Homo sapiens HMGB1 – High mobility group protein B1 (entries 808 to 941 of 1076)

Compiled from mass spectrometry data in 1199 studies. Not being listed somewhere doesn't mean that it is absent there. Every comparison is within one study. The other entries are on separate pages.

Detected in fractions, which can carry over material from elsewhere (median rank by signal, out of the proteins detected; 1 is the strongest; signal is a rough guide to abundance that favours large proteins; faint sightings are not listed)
  ASC52telo cells, extracellular vesicles: rank 540 of 3700 (1 study)
  PLB-985 cells, extracellular vesicles: rank 350 of 1500 (1 study)
  bone marrow mesenchymal stromal cells, culture medium: rank 400 of 1900 (1 study)
  AMO-1 cells, cell surface: rank 540 of 3400 (1 study)
  aorta, anion exchange late peak: rank 320 of 1200 (1 study)
  NCI-H358 tumoroids, extracellular matrix extract: rank 480 of 2500 (1 study)
  iPSC-derived cortical neurons, insoluble fraction: rank 550 of 3200 (1 study)
  H2228 cells, culture medium: rank 360 of 1300 (1 study)
  platelets, secretome: rank 430 of 1900 (1 study)
  MCF7 cells, extracellular vesicles: rank 510 of 2600 (1 study)
  HEK293 cells, exported nanoparticle-condensate complexes: rank 500 of 2500 (1 study)
  PLB-985 cells, extracellular vesicles (Homo sapiens with Aspergillus fumigatus): rank 400 of 1500 (1 study)
  SH-SY5Y cells, extracellular neuromelanin-like granules: rank 450 of 1900 (1 study)
  K562 cells, NP-40-soluble fraction: rank 780 of 5400 (1 study)
  fibroblasts, culture medium: rank 450 of 1700 (1 study)
  fibroblasts, organelles: rank 880 of 6700 (1 study)
  REH cells, cell surface: rank 520 of 2300 (1 study)
  HIPEC cells, extracellular vesicles (Homo sapiens with Human betaherpesvirus 5): rank 520 of 2300 (1 study)
  MOLM-13 cells, mitochondria: rank 510 of 2100 (1 study)
  fibroblasts, organelles (Homo sapiens with Murine respirovirus): rank 910 of 6700 (1 study)
  BV-173 cells, cell surface: rank 570 of 2500 (1 study)
  kidney tubulointerstitium, extracellular matrix-enriched fraction: rank 460 of 1500 (1 study)
  AC16 cells, extracellular vesicles: rank 530 of 2000 (1 study)
  angular gyrus, sarkosyl-insoluble fraction: rank 750 of 4000 (1 study)
  DOK cells, migrasomes: rank 570 of 2300 (1 study)
  myoblasts, membranes: rank 680 of 3000 (1 study)
  colorectal cancer organoids, culture medium: rank 780 of 3700 (1 study)
  PANC-1 cells, extracellular vesicles: rank 660 of 2500 (1 study)
  TOM-1 cells, cell surface: rank 650 of 2300 (1 study)
  BEL-1 cells, cell surface: rank 650 of 2300 (1 study)
  Expi293F cells, extracellular vesicles: rank 730 of 2900 (1 study)
  L363 cells, cell surface: rank 770 of 3000 (1 study)
  SUP-B15 cells, cell surface: rank 700 of 2300 (1 study)
  MM.1S cells, cell surface: rank 800 of 2900 (1 study)
  RS4;11 cells, cell surface: rank 790 of 2600 (1 study)
  Jurkat cells, extracellular vesicles: rank 940 of 3600 (1 study)
  white matter, extracellular vesicles: rank 980 of 3500 (1 study)
  HEK293 cells, chromatin: rank 1200 of 4500 (1 study)
  brain white matter, myelin: rank 1200 of 4600 (1 study)
  A549 cells, late endosomes (Homo sapiens with Influenza A virus): rank 1700 of 7200 (1 study)
  A549 cells, early endosomes (Homo sapiens with Influenza A virus): rank 2000 of 7400 (1 study)

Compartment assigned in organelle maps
  nucleus: NCI-H1568 cells, NCI-H2009 cells, MRC-5 cells, HEK293 cells, iNeurons, HCT116 cells
  chromatin: U2OS cells, THP-1 cells, CFBE41o- cells, A549 cells

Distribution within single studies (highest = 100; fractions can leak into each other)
  haematopoietic and lymphoid cancer cell lines 100, large intestine cancer cell lines 48, stomach cancer cell lines 46, skin cancer cell lines 34, down to pleura cancer cell lines 17
  HBMEC/ciB cells plasma membrane 100, HBMEC/ciB cells crude membranes 95, hCMEC/D3 cells crude membranes 32, hCMEC/D3 cells plasma membrane 31
  Kupffer cells 100, liver sinusoidal endothelial cells 54, hepatocytes 36, hepatic stellate cells 17
  SEM cells cell surface 100, REH cells cell surface 74, BV-173 cells cell surface 54, TOM-1 cells cell surface 48, down to EBV B lymphoblastoid cells cell surface 13
  COG-LL-319h cells 100, COG-LL-402h cells 92, 380 cells 82, TMD5 cells 80, down to CCRF-SB cells 33
  fractions of trophectoderm stem cells: whole 100, nanovesicles 53, extracellular vesicles 7
  Jurkat cells 100, SK-N-AS cells 56, HEK293T cells 52, CAL-33 cells 28
  pelvis 100, vertebra 53, skull 40
  stromal vascular fraction 100, white adipose tissue 65, adipocytes 33
  HCT116 cells 100, HEK293T cells 78, U2OS cells 66, RPE1 cells 57
  SNU-182 cells 100, PH5CH hepatocytes 93, HepG2 cells 83, Huh7 cells 78, down to HuH-6 cells 49
  pancreatic cancer cell lines culture medium 100, lung cancer cell lines culture medium 87, colorectal cancer cell lines culture medium 84, cancer-associated fibroblasts culture medium 49
  MIA PaCa-2 cells 100, HPAC cells 80, Panc 10.05 cells 67, PANC-1 cells 61, down to SW1990 cells 46
  SNU-182 cells 100, PH5CH cells 92, HepG2 cells 83, Huh7 cells 78, down to Huh-6 cells 50
  NCI-H23 cells culture medium 100, NCI-H1975 cells culture medium 27, NCI-H1437 cells culture medium 26
  GIN28 cells 100, GIN31 cells 46, GIN8 cells 40, astrocytes 28
  IGROV1 cells 100, KURAMOCHI cells 91, SK-OV-3 cells 89, A2780 cells 72, down to OVSAHO cells 33
  gastric tumor tissue immune cells 100, gastric tumor stroma 41, gastric tumor tissue 17
  fractions of neural stem cells: nucleus 100, whole 39, cytosol 31
  NOMO-1 cells 100, MOLM-16 cells 70, K562 cells 41
  fractions of HEK293T cells: microsomes 100, REEP5-positive ER membrane vesicles 50, whole 47
  fractions of aorta: anion exchange early peak 100, whole extract 7, anion exchange late peak 5
  fractions of MDA-MB-231 cells: small extracellular vesicles 100, large extracellular vesicles 51, blebbisomes 29, motile vesicles 9

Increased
  human 22Rv1 prostate cancer cells; PeS-9 (4 µM, 48 h) vs DMSO vehicle: 1.7-fold (n=3)
  human A375 melanoma cells; gemcitabine (20 nM, 24 h) vs untreated: 1.5-fold (n=3)
  human acute myeloid leukaemia cells; TGS1 knockdown vs control shRNA: 2-fold (n=3)
  primary human brain astrocytes cultured from healthy cortical tissue; SARS-CoV-2 infection vs mock: 1.7-fold (n=3)
  primary human brain astrocytes cultured from healthy cortical tissue; HIV-1 and SARS-CoV-2 co-infection vs mock: 1.9-fold (n=3)
  large extracellular vesicles isolated from blood plasma of healthy adults; 7 days storage vs immediate processing, citrate tube: quantified only in Citrate 7 d (n=3)
  surgically resected breast tissue from patients with triple-negative breast cancer; triple-negative breast tumor vs matched adjacent non-tumor tissue: 3.7-fold (n=9)
  human Calu-3 cells; SARS-CoV-2 infection (24 h) vs mock: 2.5-fold (n=3)
  cultured human cells (FamC set); Torin vs DMSO: 1.3-fold (n=4)
  conditioned medium of human DiFi colorectal cancer cells; 3D bioreactor vs 2D plate culture, exomeres: 3-fold (n=3)
  esophageal biopsies from humans; Barrett's esophagus vs normal esophagus: 1.7-fold (n=5)
  H9 human embryonic stem cells differentiating into induced neurons by NGN2 induction; day 10 vs day 0 of neuronal differentiation: 1.7-fold (n=2)
  small extracellular vesicles from the supernatant of human iPSC-derived astrocytes; JC polyomavirus infection (day 21) vs mock infection: 2.5-fold (n=4)
  NP-40-soluble proteins of human K562 cells; heat shock (1 h recovery) vs mock shock: 1.3-fold (n=3)
  human MCF-7 breast cancer cells FACS-sorted from 3D spheroids; co-culture with neural progenitor cells vs spheroids alone: 2.7-fold (n=4)
  mitochondria isolated from COX4I1-knockout human MOLM-13 leukemia cells; wild-type COX4I1 cDNA vs empty vector: 1.4-fold (n=3)
  human MOLM-14 acute myeloid leukemia cells; 100 nM crenolanib vs DMSO control: 1.5-fold (n=3)
  human PaTu-8902 pancreatic cancer cells; 5 uM brequinar (7 days) vs DMSO: 1.7-fold (n=3)
  primary proximal tubular epithelial cells cultured from human kidney; hypoxia (1% O2, 24 h) vs normoxia (20% O2, 24 h): 1.4-fold (n=3)
  formalin-fixed paraffin-embedded soft tissue sarcoma tumours from patients; synovial sarcoma vs undifferentiated pleomorphic sarcoma: 1.9-fold (n=8)
  urothelial bladder cancer tissue from patients; stage T1 grade 2-3 vs stage Ta grade 1 tumours: 2.5-fold (n=6)
  urothelial bladder cancer tissue from patients; stage T2-T3 grade 3 vs stage Ta grade 1 tumours: 2.7-fold (n=6)
  tissue-engineered human veins; reconditioning with whole blood vs decellularized: 2.6-fold (n=15)

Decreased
  human 1BR3-hTERT immortalized fibroblasts; 6 Gy irradiation (48 h) vs untreated, in PBRM1 knockout cells: 1.6-fold (n=2)
  human A549 lung adenocarcinoma cells; bleomycin (60 ug/mL, 72 h) vs DMSO control: 1.9-fold (n=5)
  adrenal gland tissue from children; adrenocortical tumour vs normal adrenal tissue: 1.6-fold (n=32)
  aortic valve tissue from human patients; severe calcific aortic stenosis vs non-stenotic controls: 2.1-fold (n=9)
  human ASC/TERT1 adipose-derived mesenchymal stem cells carrying an empty vector; osteogenic induction for 14 days vs growth medium (day 0), mock control cells: 1.6-fold (n=3)
  primary B cells isolated from human peripheral blood and cultured; EBV infection (2 days) vs uninfected: 1.6-fold (n=3)
  primary B cells isolated from human peripheral blood and cultured; EBV infection (4 days) vs uninfected: 2.8-fold (n=3)
  primary B cells isolated from human peripheral blood and cultured; EBV infection (7 days) vs uninfected: 3-fold (n=3)
  primary B cells isolated from human peripheral blood and cultured; EBV infection (14 days) vs uninfected: 3.5-fold (n=3)
  primary B cells isolated from human peripheral blood and cultured; EBV infection (28 days) vs uninfected: 3.4-fold (n=3)
  chronically stimulated human primary CD8+ T cells expanded in culture; TWS119 (7 µmol/L) vs DMSO: 1.6-fold (n=3)
  cultured human cells; FBL knockdown vs scrambled control, 96 h: 1.4-fold (n=3)
  cultured human cells; STM METTL3 inhibitor vs DMSO: 1.9-fold (n=4)
  normal human dermal fibroblasts cultured in vitro; conversion into adipocyte-like cells vs non-converted fibroblasts: 1.6-fold (n=6)
  adipocytes differentiated in culture from stromal vascular fraction cells of human subcutaneous adipose tissue; rosiglitazone vs solvent control: 1.6-fold (n=7)
  pan-cytokeratin-positive keratinocytes laser-microdissected from FFPE skin biopsies of people; toxic epidermal necrolysis vs healthy skin: 1.9-fold (n=5)
  human HEK293T cells; chronic heat stress 39 °C for 4 days vs 37 °C, wild type: 1.5-fold (n=3)
  human HEK293T cells; MG132 vs DMSO in complete medium: 1.6-fold (n=4)
  human HEK293T cells; MG132 vs DMSO in cysteine-free medium: 1.9-fold (n=4)
  lysosomes purified from human HEK293T cells; LYSET knockout vs wild type: 2.2-fold (n=3)
  human induced pluripotent stem cells undergoing hepatogenic differentiation; day 12 of hepatogenic differentiation vs day 0 undifferentiated: 3-fold (n=4)
  human induced pluripotent stem cells undergoing hepatogenic differentiation; day 12 of HC3X differentiation vs day 0 undifferentiated: 3.4-fold (n=4)
  human induced pluripotent stem cells undergoing hepatogenic differentiation; day 20 of HC3X differentiation vs day 0 undifferentiated: 3-fold (n=4)
  human HepG2 cells; simvastatin (25 µM, 48 h) vs vehicle control: 2.1-fold (n=3, technical repeats)
  human HFFF-TERT fibroblasts; MG132 (from 2 h after infection) vs no MG132, in vaccinia virus infection at 12 h: 1.3-fold (n=3)
  human HT-29 colorectal adenocarcinoma cells; 25 µM mitragynine (24 h) vs DMSO vehicle: 1.7-fold (n=5)
  human HT-29 colorectal adenocarcinoma cells; 50 µM mitragynine (24 h) vs DMSO vehicle: 2-fold (n=5)
  human Huh7 hepatoma cells; MERS-CoV infection (24 h) vs mock: 1.3-fold (n=3)
  NP-40-insoluble fraction of human IMR90 lung fibroblasts; replicative senescent vs proliferative: 1.6-fold (n=4)
  NP-40-soluble fraction of human IMR90 lung fibroblasts; replicative senescent vs proliferative: 1.7-fold (n=4)
  NP-40-soluble fraction of human IMR90 lung fibroblasts; replicative senescent vs proliferative, both ATP-supplemented: 2.1-fold (n=4)
  total lysate of human IMR90 lung fibroblasts; replicative senescent vs proliferative: 1.5-fold (n=4)
  proliferative early-passage human IMR90 lung fibroblasts; Inflachromene (5 days) vs untreated: 1.6-fold (n=3)
  induced hepatocytes differentiated from human iPSCs in culture vs human induced pluripotent stem cells; induced hepatocytes vs iPSCs, both control: 2.5-fold (n=5)
  human hiPSC-derived Ngn2-induced neurons vs human hiPSCs; Ngn2-induced neurons (18 days) vs hiPSCs: 1.9-fold (n=2)
  human iPSC-derived NGN2-induced glutamatergic neurons; differentiation time point 10 vs time point 1: 2-fold (n=2)
  H9 human embryonic stem cells differentiating into induced neurons by NGN2 induction; day 1 vs day 0 of neuronal differentiation: 2.5-fold (n=2)
  H9 human embryonic stem cells differentiating into induced neurons by NGN2 induction; day 2 vs day 0 of neuronal differentiation: 2.8-fold (n=2)
  H9 human embryonic stem cells differentiating into induced neurons by NGN2 induction; day 4 vs day 0 of neuronal differentiation: 2.9-fold (n=2)
  H9 human embryonic stem cells differentiating into induced neurons by NGN2 induction; day 6 vs day 0 of neuronal differentiation: 3.5-fold (n=2); this study has 2 more such comparisons
  human iPSC-derived NGN2-induced glial-free excitatory neurons (igNeurons) differentiated from iPSCs; 9 days of differentiation vs undifferentiated iPSCs: 2.3-fold (n=3)
  human iPSC-derived NGN2-induced glial-free excitatory neurons (igNeurons) differentiated from iPSCs; day 21 vs day 15 of differentiation: 1.6-fold (n=3)
  human iPSC-derived NGN2-induced glial-free excitatory neurons (igNeurons) differentiated from iPSCs; day 40 neurons vs undifferentiated iPSCs: 9.6-fold (n=3)
  decellularized extracellular matrix deposited by iPSC-derived cardiac fibroblasts; pro-fibrotic conditions (no bFGF, higher seeding density) vs control (bFGF): 3.3-fold (n=3)
  human KOLF2.1J iPSCs differentiated into neurons in culture; day 21 of neuronal differentiation vs undifferentiated iPSCs: 1.9-fold (n=5)